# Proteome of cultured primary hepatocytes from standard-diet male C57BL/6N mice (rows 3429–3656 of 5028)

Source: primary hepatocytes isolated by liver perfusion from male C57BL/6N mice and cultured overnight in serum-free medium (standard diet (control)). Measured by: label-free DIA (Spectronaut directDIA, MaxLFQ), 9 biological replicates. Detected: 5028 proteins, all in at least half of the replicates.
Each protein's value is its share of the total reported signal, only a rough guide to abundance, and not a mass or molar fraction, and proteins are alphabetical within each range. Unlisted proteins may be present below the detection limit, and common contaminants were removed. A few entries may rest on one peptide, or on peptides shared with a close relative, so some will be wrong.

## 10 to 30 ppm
symbol	accession	protein_name
Ankhd1	E9PUR0	Ankyrin repeat and KH domain containing 1
Arfgap1	Q9EPJ9	ADP-ribosylation factor GTPase-activating protein 1
Arglu1	Q3UL36	Arginine and glutamate-rich protein 1
Bcar1	Q61140	Breast cancer anti-estrogen resistance protein 1
Bclaf1	Q8K019	Bcl-2-associated transcription factor 1
C5	P06684	Complement C5
Cd82	P40237	CD82 antigen
Cdk7	Q03147	Cyclin-dependent kinase 7
Chid1	Q922Q9	Chitinase domain-containing protein 1
Cnpy3	Q9DAU1	Protein canopy homolog 3
Comtd1	Q8BIG7	Catechol O-methyltransferase domain-containing protein 1
Csnk1d	Q9DC28	Casein kinase I isoform delta
Cstf3	Q99LI7	Cleavage stimulation factor subunit 3
Ctif	Q6PEE2	CBP80/20-dependent translation initiation factor
Dennd4c	A6H8H2	DENN domain-containing protein 4C
Dhrs3	O88876	Short-chain dehydrogenase/reductase 3
Dlgap4	B1AZP2	Disks large-associated protein 4
Dpysl2	O08553	Dihydropyrimidinase-related protein 2
Eml1	Q05BC3	Echinoderm microtubule-associated protein-like 1
Ergic3	Q9CQE7	Endoplasmic reticulum-Golgi intermediate compartment protein 3
Erh	P84089	Enhancer of rudimentary homolog
Erlin1	Q91X78	Erlin-1
Exoc3	Q6KAR6	Exocyst complex component 3
Fn3krp	Q8K274	Ketosamine-3-kinase
Gar1	Q9CY66	H/ACA ribonucleoprotein complex subunit 1
Guk1	Q64520	Guanylate kinase
Hint3	Q9CPS6	Adenosine 5'-monophosphoramidase HINT3
Isca1	Q9D924	Iron-sulfur cluster assembly 1 homolog, mitochondrial
Klhdc4	G3X961	Kelch domain containing 4
Lbp	Q61805	Lipopolysaccharide-binding protein
Lsm2	O35900	U6 snRNA-associated Sm-like protein LSm2
Map3k5	O35099	Mitogen-activated protein kinase kinase kinase 5
Mipep	A6H611	Mitochondrial intermediate peptidase
Mon2	Q80TL7	Protein MON2 homolog
Mrpl57	Q9CQF8	Large ribosomal subunit protein mL63
Mtnd5	P03921	NADH-ubiquinone oxidoreductase chain 5
Nde1/Ndel1	Q9CZA6	Nuclear distribution protein nudE homolog 1
Nmnat3	Q99JR6	Nicotinamide/nicotinic acid mononucleotide adenylyltransferase 3
Nutf2	P61971	Nuclear transport factor 2
Phactr4	Q501J7	Phosphatase and actin regulator 4
Prpf40a	Q9R1C7	Pre-mRNA-processing factor 40 homolog A
Raver1	Q9CW46	Ribonucleoprotein PTB-binding 1
Sdc1	P18828	Syndecan-1
Slc4a1ap	E9PX68	Solute carrier family 4 (anion exchanger), member 1, adaptor protein
Snrnp200	Q6P4T2	U5 small nuclear ribonucleoprotein 200 kDa helicase
Snrpb2	Q9CQI7	U2 small nuclear ribonucleoprotein B''
Spp2	Q8K1I3	Secreted phosphoprotein 24
Stambp	Q9CQ26	STAM-binding protein
Tmub2	Q3V209	Transmembrane and ubiquitin-like domain-containing protein 2
Trmu	Q9DAT5	Mitochondrial tRNA-specific 2-thiouridylase 1
Tsen34	Q8BMZ5	tRNA-splicing endonuclease subunit Sen34
Ube3c	Q80U95	Ubiquitin-protein ligase E3C
Ube4b	Q9ES00	Ubiquitin conjugation factor E4 B
Usp39	Q3TIX9	Ubiquitin carboxyl-terminal hydrolase 39
Vars2	Q3U2A8	Valine--tRNA ligase, mitochondrial

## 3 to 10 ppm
gene	accession	description
5730455P16Rik	Q9CYI0	Protein Njmu-R1
Aars2	Q14CH7	Alanine--tRNA ligase, mitochondrial
Abhd10	Q6PE15	Palmitoyl-protein thioesterase ABHD10, mitochondrial
Adam10	O35598	Disintegrin and metalloproteinase domain-containing protein 10
Akt1s1	Q9D1F4	Proline-rich AKT1 substrate 1
Alms1	Q8K4E0	Centrosome-associated protein ALMS1
Ankzf1	Q80UU1	tRNA endonuclease ANKZF1
Ap4s1	Q9WVL1	AP-4 complex subunit sigma-1
Arfgap3	Q9D8S3	ADP-ribosylation factor GTPase-activating protein 3
Arhgef1	Q61210	Rho guanine nucleotide exchange factor 1
Arih2	Q9Z1K6	E3 ubiquitin-protein ligase ARIH2
Armc10	Q9D0L7	Armadillo repeat-containing protein 10
Ate1	Q9Z2A5	Arginyl-tRNA--protein transferase 1
Bad	Q61337	Bcl2-associated agonist of cell death
BC004004	Q99KU6	Bombesin receptor-activated protein C6orf89 homolog
Bco2	Q99NF1	Carotenoid-cleaving dioxygenase, mitochondrial
Bnip3	O55003	BCL2/adenovirus E1B 19 kDa protein-interacting protein 3
Bri3bp	Q8BXV2	BRI3-binding protein
C1s1	Q8CG14	Complement C1s-1 subcomponent
Ca1	P13634	Carbonic anhydrase 1
Camk2d	Q6PHZ2	Calcium/calmodulin-dependent protein kinase type II subunit delta
Cbx1	P83917	Chromobox protein homolog 1
Ccn1	P18406	CCN family member 1
Cdc73	Q8JZM7	Parafibromin
Cdk11b	P24788	Cyclin-dependent kinase 11B
Chmp7	Q8R1T1	Charged multivesicular body protein 7
Clmn	Q8C5W0	Calmin
Cnbp	P53996	CCHC-type zinc finger nucleic acid binding protein
Cog1	Q9Z160	Conserved oligomeric Golgi complex subunit 1
Cog2	Q921L5	Conserved oligomeric Golgi complex subunit 2
Cog5	Q8C0L8	Conserved oligomeric Golgi complex subunit 5
Cog7	Q3UM29	Conserved oligomeric Golgi complex subunit 7
Cpeb3/Cpeb2	Q7TN99	Cytoplasmic polyadenylation element-binding protein 3
Cpsf7	Q8BTV2	Cleavage and polyadenylation specificity factor subunit 7
Cr1l	Q64735	Complement component receptor 1-like protein
Cst3	P21460	Cystatin-C
Cwf19l1	Q8CI33	CWF19-like protein 1
Cyp2u1	Q9CX98	Cytochrome P450 2U1
Cyp4b1	Q64462	Cytochrome P450 4B1
Degs1	O09005	Sphingolipid delta(4)-desaturase DES1
Dhrs7l	A0A140LIS8	Dehydrogenase/reductase 7 like 1
Dkc1	Q9ESX5	H/ACA ribonucleoprotein complex subunit DKC1
Dnaaf5	B9EJR8	Dynein axonemal assembly factor 5
Dnajc10	Q9DC23	DnaJ homolog subfamily C member 10
Dtnbp1	Q91WZ8	Dysbindin
Emd	O08579	Emerin
Ensa	P60840	Alpha-endosulfine
Epm2aip1	Q8VEH5	EPM2A-interacting protein 1
Erlec1	Q8VEH8	Endoplasmic reticulum lectin 1
Etnk2	A7MCT6	Ethanolamine kinase 2
Exoc2	Q9D4H1	Exocyst complex component 2
Exosc8	Q9D753	Exosome complex component RRP43
Fbxo3	Q9DC63	F-box only protein 3
Fhl3	Q9R059	Four and a half LIM domains protein 3
Fscn1	Q61553	Fascin
Ftsj1	Q8CBC7	tRNA (cytidine(32)/guanosine(34)-2'-O)-methyltransferase
Fuom	Q8R2K1	Fucose mutarotase
Gbp2	Q9Z0E6	Guanylate-binding protein 2
Gde1	Q9JL56	Glycerophosphodiester phosphodiesterase 1
Gimap4	Q99JY3	GTPase IMAP family member 4
Gm56451	A0A338P6I9	Predicted gene, 56451
Gmpr2	Q99L27	GMP reductase 2
Gnb1	P62874	Guanine nucleotide-binding protein G(I)/G(S)/G(T) subunit beta-1
Gng5	Q80SZ7	Guanine nucleotide-binding protein G(I)/G(S)/G(O) subunit gamma-5
Golim4	D3YVW2	Golgi integral membrane protein 4
Golt1a	Q9DCQ3	Vesicle transport protein GOT1A
Gpr39	Q5U431	G-protein coupled receptor 39
Gramd2b	Q6PEM6	GRAM domain-containing protein 2B
H1-5	P43276	Histone H1.5
H2-Q7	P14429	H-2 class I histocompatibility antigen, Q7 alpha chain
Hat1	Q8BY71	Histone acetyltransferase type B catalytic subunit
Hikeshi	Q9DD02	Protein Hikeshi
Hook3	Q8BUK6	Protein Hook homolog 3
Hspbp1	Q99P31	Hsp70-binding protein 1
Ikbkb	O88351	Inhibitor of nuclear factor kappa-B kinase subunit beta
Itga1	Q3V3R4	Integrin alpha-1
Itgb5	O70309	Integrin beta-5
Itih3	Q61704	Inter-alpha-trypsin inhibitor heavy chain H3
Itm2b	O89051	Integral membrane protein 2B
Lin7c	O88952	Protein lin-7 homolog C
Lrrc8a	Q80WG5	Volume-regulated anion channel subunit LRRC8A
Luc7l3	Q5SUF2	Luc7-like protein 3
Man1a2	P39098	Mannosyl-oligosaccharide 1,2-alpha-mannosidase IB
Mcmbp	Q8R3C0	Mini-chromosome maintenance complex-binding protein
Mlxipl	Q99MZ3	Carbohydrate-responsive element-binding protein
Mocs2	Q9Z223	Molybdopterin synthase catalytic subunit
Morf4l2	Q9R0Q4	Mortality factor 4-like protein 2
Mroh6	V9GX81	Maestro heat-like repeat family member 6
Mrtfb	P59759	Myocardin-related transcription factor B
Myef2	Q8C854	Myelin expression factor 2
Nadk	P58058	NAD kinase
Nfia	Q02780	Nuclear factor 1 A-type
Nfkb2	Q9WTK5	Nuclear factor NF-kappa-B p100 subunit
Nmt2	O70311	Glycylpeptide N-tetradecanoyltransferase 2
Oas1a	P11928	2'-5'-oligoadenylate synthase 1A
Pcdh1	Q8CFX3	Protocadherin 1
Pcmtd1	P59913	Protein-L-isoaspartate O-methyltransferase domain-containing protein 1
Pfkm	P47857	ATP-dependent 6-phosphofructokinase, muscle type
Phgdh	Q61753	D-3-phosphoglycerate dehydrogenase
Pi4k2b	Q8CBQ5	Phosphatidylinositol 4-kinase type 2-beta
Pik3r1	P26450	Phosphatidylinositol 3-kinase regulatory subunit alpha
Pik3r4	Q8VD65	Phosphoinositide 3-kinase regulatory subunit 4
Pla2g6	P97819	85/88 kDa calcium-independent phospholipase A2
Poglut1	Q8BYB9	Protein O-glucosyltransferase 1
Polr2h	Q923G2	DNA-directed RNA polymerases I, II, and III subunit RPABC3
Ppp1cc	P63087	Serine/threonine-protein phosphatase PP1-gamma catalytic subunit
Ppp4r3a	Q6P2K6	Serine/threonine-protein phosphatase 4 regulatory subunit 3A
Prss3b	Q9CPN9	trypsin
Prxl2b	Q9DB60	Prostamide/prostaglandin F synthase
Ptcd2	Q8R3K3	Pentatricopeptide repeat-containing protein 2, mitochondrial
Ptgr1	Q91YR9	Prostaglandin reductase 1
Ptk2	P34152	Focal adhesion kinase 1
Ptrh1	Q8BW00	Probable peptidyl-tRNA hydrolase
Pxn	Q8VI36	Paxillin
Rab17	P35292	Ras-related protein Rab-17
Rabl3	Q9D4V7	Rab-like protein 3
Ralb	Q9JIW9	Ras-related protein Ral-B
Rbm42	Q91V81	RNA-binding protein 42
Rdh10	Q8VCH7	Retinol dehydrogenase 10
Rhoc	Q62159	Rho-related GTP-binding protein RhoC
Riox2	Q8CD15	Ribosomal oxygenase 2
Rnps1	Q99M28	RNA-binding protein with serine-rich domain 1
Rpa1	Q8VEE4	Replication protein A 70 kDa DNA-binding subunit
Rpp30	O88796	Ribonuclease P protein subunit p30
Rsl24d1	Q99L28	Probable ribosome biogenesis protein RLP24
Rwdd1	Q9CQK7	RWD domain-containing protein 1
Seh1l	Q8R2U0	Nucleoporin SEH1
Serpinb6b	O08804	NK13
Sh3glb2	Q8R3V5	Endophilin-B2
Sh3pxd2b	A2AAY5	SH3 and PX domain-containing protein 2B
Siae	P70665	Sialate O-acetylesterase
Slc25a30	Q9CR58	Kidney mitochondrial carrier protein 1
Slc39a4	Q78IQ7	Zinc transporter ZIP4
Slc6a9	P28571	Sodium- and chloride-dependent glycine transporter 1
Slc7a6os	Q7TPE5	Probable RNA polymerase II nuclear localization protein SLC7A6OS
Smad1/Smad5	P70340	Mothers against decapentaplegic homolog 1
Smarcc2	Q6PDG5	SWI/SNF complex subunit SMARCC2
Smpdl3a	P70158	Cyclic GMP-AMP phosphodiesterase SMPDL3A
Snta1	Q61234	Alpha-1-syntrophin
Srpk1	O70551	SRSF protein kinase 1
St3gal5	O88829	Lactosylceramide alpha-2,3-sialyltransferase
St6gal1	Q64685	Beta-galactoside alpha-2,6-sialyltransferase 1
Stap2	Q8R0L1	Signal-transducing adaptor protein 2
Stx16	Q8BVI5	Syntaxin-16
Stx8	O88983	Syntaxin-8
Supt4h1a/Supt4h1b	P63271	Transcription elongation factor SPT4-A
Taok1	Q5F2E8	Serine/threonine-protein kinase TAO1
Tapbpl	Q8VD31	Tapasin-related protein
Tbc1d24	Q3UUG6	TBC1 domain family member 24
Tbc1d9b	Q5SVR0	TBC1 domain family member 9B
Tex2	Q6ZPJ0	Testis-expressed protein 2
Tex264	E9Q137	Testis-expressed protein 264 homolog
Tfr2	Q9JKX3	Transferrin receptor protein 2
Timm9	Q9WV98	Mitochondrial import inner membrane translocase subunit Tim9
Tmed1	Q3V009	Transmembrane emp24 domain-containing protein 1
Tmem115	Q9WUH1	Transmembrane protein 115
Tmem177	Q8BPE4	Transmembrane protein 177
Tmtc3	Q8BRH0	Protein O-mannosyl-transferase TMTC3
Tomm5	B1AXP6	Mitochondrial import receptor subunit TOM5 homolog
Trmt61a	Q80XC2	tRNA (adenine(58)-N(1))-methyltransferase catalytic subunit TRMT61A
Tut1	Q8R3F9	Speckle targeted PIP5K1A-regulated poly(A) polymerase
Twf2	Q9Z0P5	Twinfilin-2
Ube2j2	Q6P073	Ubiquitin-conjugating enzyme E2 J2
Ube2z	Q3UE37	Ubiquitin-conjugating enzyme E2 Z
Ubtf	P25976	Nucleolar transcription factor 1
Uqcc3	Q8K2T4	Ubiquinol-cytochrome-c reductase complex assembly factor 3
Urgcp	Q5NCI0	Up-regulator of cell proliferation
Usp24	B1AY13	Ubiquitin carboxyl-terminal hydrolase 24
Vamp3	P63024	Vesicle-associated membrane protein 3
Wdr18	Q4VBE8	WD repeat-containing protein 18
Wdr73	Q9CWR1	Integrator complex assembly factor WDR73
Zfpl1	Q9DB43	Zinc finger protein-like 1
Zfyve1	Q810J8	Zinc finger FYVE domain-containing protein 1